Gallus gallus PIT54 (PIT54 protein)

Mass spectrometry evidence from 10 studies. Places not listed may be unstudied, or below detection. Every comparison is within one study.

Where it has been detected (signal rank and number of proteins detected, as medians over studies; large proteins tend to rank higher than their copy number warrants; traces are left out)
blood plasma | no. 12 of 410 (2 studies, 4 to 19)
breast muscle | no. 58 of 400 (1 study)
blood serum | no. 17 of 29 (1 study)
liver | no. 290 of 5300 (1 study)
bursa of Fabricius (Gallus gallus with Reticuloendotheliosis virus) | no. 380 of 5600 (1 study)
midbrain | no. 1100 of 5800 (1 study)
brain | no. 2500 of 6300 (1 study)

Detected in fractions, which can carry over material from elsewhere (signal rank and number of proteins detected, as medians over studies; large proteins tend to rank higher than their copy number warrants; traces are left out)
egg yolk, extracellular vesicles | no. 12 of 290 (2 studies, 6 to 17)